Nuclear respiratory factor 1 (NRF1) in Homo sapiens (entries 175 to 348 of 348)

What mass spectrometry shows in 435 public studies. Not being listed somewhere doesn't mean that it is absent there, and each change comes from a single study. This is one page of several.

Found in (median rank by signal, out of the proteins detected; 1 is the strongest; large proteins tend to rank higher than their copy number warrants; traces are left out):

- pancreatic islets | no. 4000 of 6900 (1 study)
- lung | no. 4700 of 9800 (2 studies, 4300 to 5200)
- MNT-1 cells | no. 3600 of 5800 (2 studies, 2300 to 5000)
- pelvis bone marrow | no. 3500 of 5500 (1 study)
- lung endothelial cells | no. 4400 of 8500 (1 study)
- kidney endothelial cells | no. 4400 of 8500 (1 study)
- GP2d cells | no. 3800 of 6200 (1 study)
- PSN1 cells | no. 4600 of 8900 (1 study)
- liver | no. 4200 of 7500 (2 studies, 3500 to 4800)
- MDA-MB-231 cells | no. 3600 of 5700 (9 studies, middle half 3300 to 4200)
- peripheral blood leukemia cells | no. 3600 of 5600 (3 studies, 3400 to 3700)
- KM12C cells | no. 4000 of 6800 (1 study)
- breast | no. 4200 of 7300 (1 study)
- liver endothelial cells | no. 4500 of 8400 (1 study)
- KM12L4a cells | no. 3700 of 5600 (1 study)
- K029A cells | no. 3900 of 6300 (1 study)
- HEL92.1.7 cells | no. 3700 of 5800 (1 study)
- Huh7 cells | no. 4300 of 7600 (7 studies, 2900 to 5100)
- OV81.2 cells | no. 4200 of 7200 (1 study)
- U937 cells | no. 4100 of 6800 (2 studies, 3300 to 4900)
- mesenchymal stem cells | no. 4100 of 6800 (1 study)
- MCF10A cells | no. 4200 of 7300 (4 studies, 3400 to 5000)
- glioma stem cells | no. 4600 of 8500 (2 studies, 4000 to 5200)
- SK-MEL-2 cells | no. 4100 of 6600 (1 study)
- A549 cells (Homo sapiens with Influenza A virus) | no. 4700 of 8800 (2 studies, 3900 to 5500)
- A375R cells | no. 3800 of 5600 (1 study)
- MAST109 cells | no. 4700 of 8700 (1 study)
- fibroblasts (Homo sapiens with human cytomegalovirus) | no. 4100 of 6600 (1 study)
- iPSC-derived midbrain progenitor cells | no. 4100 of 6700 (1 study)
- LX-2 cells | no. 4300 of 7300 (2 studies, 4000 to 4700)
- cholangiocytes | no. 4400 of 7500 (1 study)
- endothelial colony forming cells | no. 4700 of 8300 (1 study)
- pluripotent stem cells | no. 3900 of 5600 (1 study)
- SK-N-BE(2) cells (Homo sapiens with Human alphaherpesvirus 3) | no. 3900 of 5600 (1 study)
- cardiac endothelial cells | no. 4700 of 8400 (1 study)
- ovarian tumor | no. 4700 of 8100 (2 studies, 4600 to 4700)
- BT-549 cells | no. 4500 of 7500 (1 study)
- monocyte-derived macrophages | no. 4100 of 6300 (2 studies, 3700 to 4500)
- EBC-1 cells | no. 4400 of 7100 (1 study)
- iPSC-derived macrophages | no. 5000 of 9100 (1 study)
- SK-MEL-28 cells | no. 5400 of 11000 (1 study)
- cardiac organoids | no. 4200 of 6600 (1 study)
- HEK293 Flp-In cells | no. 4800 of 8400 (1 study)
- lentoid bodies | no. 4900 of 8700 (1 study)
- A549-hACE2 cells (Homo sapiens with Severe acute respiratory syndrome coronavirus 2) | no. 4300 of 6700 (1 study)
- KYSE-270 cells | no. 4800 of 8300 (1 study)
- PANC-1 cells | no. 4800 of 8200 (2 studies, 4700 to 5000)
- iPSC-derived neural cells | no. 4800 of 8300 (1 study)
- colorectal tumor | no. 5300 of 10000 (1 study)
- OV231 cells | no. 4500 of 7200 (1 study)
- OVCAR-8 cells | no. 4400 of 6600 (1 study)
- TEX cells | no. 4400 of 6800 (1 study)
- 2-cell embryo | no. 4200 of 6100 (1 study)
- NALM-6 cells | no. 4800 of 8100 (1 study)
- germinal vesicle oocytes | no. 4200 of 6000 (1 study)
- A549-hACE2 cells | no. 4400 of 6700 (1 study)
- DAOY cells | no. 4500 of 7000 (1 study)
- KCNR cells | no. 5100 of 8700 (1 study)
- MelJuSo cells | no. 4500 of 6700 (1 study)
- head and neck squamous cell carcinoma tumor | no. 5300 of 9200 (1 study)
- embryonic stem cells | no. 5000 of 8100 (4 studies, 3800 to 5500)
- Mast97 cells | no. 5200 of 8700 (1 study)
- prostate cancer organoids | no. 4700 of 7100 (1 study)
- SNU-C5 cells (Homo sapiens with Escherichia coli) | no. 5400 of 9100 (1 study)
- SNU-C5 cells | no. 5000 of 8000 (1 study)
- patient-derived tumoroids | no. 4600 of 6600 (1 study)
- RKO cells | no. 4800 of 7300 (2 studies, 4600 to 5100)
- LNCaP AI cells | no. 4700 of 6700 (1 study)
- blood outgrowth endothelial cells | no. 5200 of 8300 (1 study)
- mammary xenograft tumor (Homo sapiens with Mus musculus) | no. 5100 of 8100 (1 study)
- VCaP cells | no. 4800 of 7100 (1 study)
- SU.86.86 cells | no. 5100 of 7900 (1 study)
- HFFF2 cells (Homo sapiens with Human betaherpesvirus 5) | no. 4700 of 6800 (1 study)
- Huh7 cells (Homo sapiens with Severe acute respiratory syndrome coronavirus 2) | no. 5000 of 7600 (1 study)
- 293T cells | no. 5000 of 7600 (1 study)
- TT cells | no. 5300 of 8100 (1 study)
- HFFF-TERT fibroblasts (Homo sapiens with Human betaherpesvirus 5) | no. 5200 of 7800 (1 study)
- 293T cells (Homo sapiens with Severe acute respiratory syndrome coronavirus 2) | no. 5100 of 7600 (1 study)
- HT-1080 cells | no. 5400 of 8500 (2 studies, 5000 to 5900)
- KBM-7 cells | no. 5100 of 7500 (1 study)
- colon organoids | no. 5100 of 7500 (1 study)
- iPSC-derived retinal pigment epithelium | no. 5100 of 7600 (1 study)
- glioblastoma | no. 5400 of 8300 (2 studies, 4300 to 6600)
- embryoid bodies | no. 5800 of 9500 (1 study)
- gastric cancer cell lines | no. 5200 of 7500 (1 study)
- foreskin fibroblasts | no. 5800 of 9000 (1 study)
- BT-20 cells | no. 5500 of 8100 (1 study)
- JJN-3 cells | no. 5600 of 8400 (1 study)
- cultured cancer cells | no. 5700 of 8300 (1 study)
- D283 Med cells | no. 6100 of 9600 (1 study)
- COR-L24 cells | no. 5900 of 8500 (1 study)

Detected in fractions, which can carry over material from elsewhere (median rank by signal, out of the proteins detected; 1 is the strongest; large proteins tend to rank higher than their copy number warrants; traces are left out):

- IMR-90 cells, soluble fraction | no. 930 of 7100 (1 study)
- RPE1 cells, DNA-protein cross-links | no. 610 of 2200 (1 study)
- BEAS-2B cells, nucleus | no. 810 of 3600 (1 study)

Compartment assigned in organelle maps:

- nucleus | NCI-H1568 cells, NCI-H1975 cells, NCI-H2009 cells, NCI-H727 cells, U2OS cells, HEK293 cells
- nucleosol | HCC827 cells, MCF7 cells, NCI-H322 cells

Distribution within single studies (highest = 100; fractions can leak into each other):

- bone cancer cell lines 100, haematopoietic and lymphoid cancer cell lines 89, urinary tract cancer cells 70, endometrium cancer cell lines 65, down to pleura cancer cell lines 33
- Kupffer cells 100, liver sinusoidal endothelial cells 11, hepatocytes 8, hepatic stellate cells 5
- embryoid bodies 100, embryonic stem cells 80, foreskin fibroblasts 55
- RPMI-7951 cells 100, A375 cells 93, SK-MEL-1 cells 83, SH-4 cells 75, down to SK-MEL-3 cells 41
- stromal vascular fraction 100, adipocytes 13
- SNU-387 cells 100, PH5CH hepatocytes 73, HLE cells 56, Huh7 cells 54, down to PLC/PRF/5 cells 41
- SNU-387 cells 100, PH5CM-LTb1 cells 97, PH5CH-LTm cells 89, PH5CH cells 73, down to PLC/PRF/5 cells 42
- fractions of neural stem cells: nucleus 100, whole 34, cytosol 28
- fractions of HEK293T cells: whole 100, microsomes 38, SEC61b-positive ER membrane vesicles 30
- fractions of MDA-MB-231 cells: small extracellular vesicles 100, large extracellular vesicles 57, blebbisomes 34, motile vesicles 12

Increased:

- human 22Rv1 prostate cancer cells | PeS-9 (4 µM, 48 h) vs DMSO vehicle | 1.5x (n=3)
- human cerebral organoids derived from stem cells | day 25 vs day 0 of differentiation | 1.6x (n=4)
- 10-week cortical organoids differentiated from human induced pluripotent stem cells vs human induced pluripotent stem cells (UCLiOO017-A-1 line) | cortical organoids (IDMA medium) vs undifferentiated iPSCs | 1.6x (n=3)
- FACS-sorted erythroid cells from in vitro differentiation of human CD34+ hematopoietic stem and progenitor cells | polychromatophilic stage vs late basophilic stage | 1.7x (n=4)
- human hematopoietic stem cells cultured ex vivo | day 11 vs day 7 of culture | 3.8x (n=4)
- H9 human embryonic stem cells differentiating into induced neurons by NGN2 induction | day 2 vs day 0 of neuronal differentiation | 1.3x (n=2)
- H9 human embryonic stem cells differentiating into induced neurons by NGN2 induction | day 4 vs day 0 of neuronal differentiation | 1.6x (n=2)
- H9 human embryonic stem cells differentiating into induced neurons by NGN2 induction | day 6 vs day 0 of neuronal differentiation | 1.9x (n=2)
- H9 human embryonic stem cells differentiating into induced neurons by NGN2 induction | day 8 vs day 0 of neuronal differentiation | 1.9x (n=2); this study has 2 more such comparisons
- human induced pluripotent stem cells 201B7 vs human dermal fibroblasts HDF1388 in culture | iPSC 201B7 vs parental dermal fibroblasts | 4x (n=3)
- human KOLF2.1J iPSCs differentiated into neurons in culture | day 3 of neuronal differentiation vs undifferentiated iPSCs | 1.7x (n=5)
- human MOLM-14 acute myeloid leukemia cells | crenolanib plus HPI-1 combination vs DMSO control | 1.4x (n=3)
- human SH-SY5Y neuroblastoma cells | differentiated vs undifferentiated, wild type | 1.5x (n=3)
- PMA-differentiated human THP-1 macrophages | MVA infection (12 h) vs mock-infected (12 h) | 1.3x (n=2)

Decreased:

- human A549 lung adenocarcinoma cells | bleomycin (60 ug/mL, 72 h) vs DMSO control | 1.9x (n=5)
- human A549 lung carcinoma cells | cisplatin vs dimethylformamide vehicle | 1.7x (n=5)
- primary B cells isolated from human peripheral blood and cultured | EBV infection (2 days) vs uninfected | 1.4x (n=3)
- primary B cells isolated from human peripheral blood and cultured | EBV infection (4 days) vs uninfected | 2.2x (n=3)
- primary B cells isolated from human peripheral blood and cultured | EBV infection (7 days) vs uninfected | 1.8x (n=3)
- primary B cells isolated from human peripheral blood and cultured | EBV infection (14 days) vs uninfected | 2x (n=3)
- primary B cells isolated from human peripheral blood and cultured | EBV infection (28 days) vs uninfected | 2.2x (n=3)
- human BT474 breast cancer cells | 20 µM E2 vs untreated | 3.5x (n=4)
- primary chronic lymphocytic leukemia B cells from peripheral blood of patients, cultured ex vivo | 96 h after BCR stimulation vs before stimulation | 1.9x (n=6)
- adipocytes differentiated in culture from stromal vascular fraction cells of human subcutaneous adipose tissue | rosiglitazone vs solvent control | 2.5x (n=7)
- human GSC456 glioblastoma stem cells | YRDC knockdown vs control knockdown, both in high threonine medium | 1.4x (n=4)
- human HCC827 lung adenocarcinoma cells | gefitinib-resistant HCC827/GR vs parental HCC827 | 1.5x (n=3)
- human HEK293T cells | CerS6-Flag transfection vs empty vector | 1.6x (n=4)
- NP-40-insoluble fraction of human IMR90 lung fibroblasts | replicative senescent vs proliferative, both ATP-supplemented | 2.5x (n=4)
- NP-40-soluble fraction of human IMR90 lung fibroblasts | replicative senescent vs proliferative, both ATP-supplemented | 1.5x (n=4)
- total lysate of human IMR90 lung fibroblasts | replicative senescent vs proliferative | 1.7x (n=4)
- proliferative early-passage human IMR90 lung fibroblasts | Inflachromene (5 days) vs untreated | 1.9x (n=3)
- induced hepatocytes differentiated from human iPSCs in culture vs human induced pluripotent stem cells | induced hepatocytes vs iPSCs, both control | 1.6x (n=5)
- human iPSC-derived endothelial cells vs human induced pluripotent stem cells | iPSC-derived endothelial cells (day 21) vs undifferentiated iPSCs | 2.8x (n=3)
- human Ff-I01 iPSCs differentiated into hepatocyte-like cells in 2D culture | day 13 of differentiation vs day 0 iPSCs | 1.4x (n=3)
- human Ff-I01 iPSCs differentiated into hepatocyte-like cells in 2D culture | day 17 of differentiation vs day 0 iPSCs | 1.6x (n=2)
- human Ff-I01 iPSCs differentiated into hepatocyte-like cells in 2D culture | day 21 of differentiation vs day 0 iPSCs | 2.2x (n=3)
- human LNCaP cells grown in charcoal-stripped serum medium | 10 nM R1881 vs ethanol vehicle | 1.6x (n=3)
- human MDA-MB-231 breast cancer cells | palbociclib (7 days) vs DMSO, in serum-containing medium | 1.7x (n=2)
- human MDA-MB-231 breast cancer cells | palbociclib (7 days) vs DMSO, serum-free medium for the last 24 h | 1.7x (n=3)
- pancreatic cells differentiated in vitro from human embryonic stem cell line HUES8 | day 59 duct-like organoids vs day 13 pancreatic progenitors | 1.4x (n=3)
- DNA-cross-linked proteins purified (PxP) from human RPE1 cells | 6 h recovery vs no recovery after 1.75 mM formaldehyde, CSB knockout | 3.9x (n=3)
- human SH-SY5Y neuroblastoma cells | differentiation for 10 days vs undifferentiated, wild type | 1.9x (n=3)
- PMA-differentiated human THP-1 macrophages vs human THP-1 cells | PMA-differentiated M0 macrophages vs undifferentiated THP-1 monocytes | 2.1x (n=3)
- human U251 glioblastoma cells under continuous temozolomide treatment | temozolomide for 6 days vs untreated | 2.8x (n=5)
- human U251 glioblastoma cells under continuous temozolomide treatment | temozolomide for 10 days vs untreated | 3.2x (n=5)

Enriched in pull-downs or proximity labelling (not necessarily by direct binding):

- co-immunoprecipitations from human A549-ACE2 cells | anti-SND1 pull-down vs IgG, uninfected cells | 2.3x (n=2)
- co-immunoprecipitations from human A549-ACE2 cells | anti-SND1 pull-down vs IgG, SARS-CoV-2 infected cells | 3.9x (n=2)
- anti-EED pull-downs from human fibroblasts vs anti-IgG pull-downs from human fibroblasts | EED pull-down vs IgG control, cycling cells | quantified only in Cycling EED (n=3)
- anti-RING1B pull-downs from human fibroblasts vs anti-IgG pull-downs from human fibroblasts | RING1B pull-down vs IgG control, quiescent cells | quantified only in Quiescent RING1B (n=3)
- GlcNAz click-chemistry pull-downs from human HEK293T cells | GlcNAz labeling vs no GlcNAz | 9.5x (n=3)
- streptavidin pull-downs of biotinylated proteins from human HEK293T cells expressing miniTurbo fusions | MAFG miniTurbo pull-down (DMSO) vs NLS-miniTurbo control | quantified only in MAFG DMSO (n=2)
- anti-FLAG pull-downs from human HEK293T cells | Flag-YTHDC1 pull-down vs empty vector pull-down | quantified only in YTHDC1 WT (n=3)
- anti-Flag BAR pull-downs from human MCF7-Tet-Off cells with inducible ERα-Flag | ERα-Flag BAR without doxycycline vs with doxycycline (ERα-Flag silenced) | 6.1x (n=3)
- nucleic acid affinity pull-downs from lysates of human THP-1 cells | double-stranded ISD vs single-stranded ISD DNA | quantified only in dsISD DNA (n=3)

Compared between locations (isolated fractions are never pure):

- Homo sapiens | primary adipocytes vs stromal vascular fraction | 7.2x lower (n=7)
- Homo sapiens CD4+ T cells | nucleus vs cytosol, resting cells | 3.6x higher (n=3)
- Homo sapiens foreskin fibroblasts | nuclear vs cytoplasmic fraction, mock-infected | 13x higher (n=3)
- Homo sapiens HEK293F cells | nuclear fraction vs cytoplasmic fraction | 3.1x higher (n=4)
- human HEK293T cells expressing cleavable epitope-tagged REEP5 | microsomes vs cell lysate | 1.9x lower (n=3)
- human HEK293T cells expressing cleavable epitope-tagged SEC61b | microsomes vs cell lysate | 2.6x lower (n=3)
- Homo sapiens | HUVECs vs iPSCs | 1.9x lower (n=3)
- Homo sapiens iPSC-derived cortical neurons | neurites vs somata, wild-type ZNF804A | 2.2x lower (n=5)
- sorted cells of the IDH1-mutant astrocytoma-derived line LGG275 after growth factor withdrawal | CD44-negative GLAST-negative oligodendrocyte-like cells vs CD44-positive GLAST-positive astrocyte-like cells | 2.1x higher (n=3)
- extracellular vesicles from human MDA-MB-231 breast cancer cells | MoVes vs small EVs | 7x lower (n=3)
- human neural stem cells | nucleus vs whole cell input | 3x higher (n=4)
- human neural stem cells | nucleus vs cytosol | 3.6x higher (n=4)
- Homo sapiens | whole adipose tissue vs stromal vascular fraction | 3.1x lower (n=7)

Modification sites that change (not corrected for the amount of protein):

- S136 phosphorylation (Q16656): human Jurkat T cells | activation for 18 h vs unstimulated | 2.1x higher (n=3)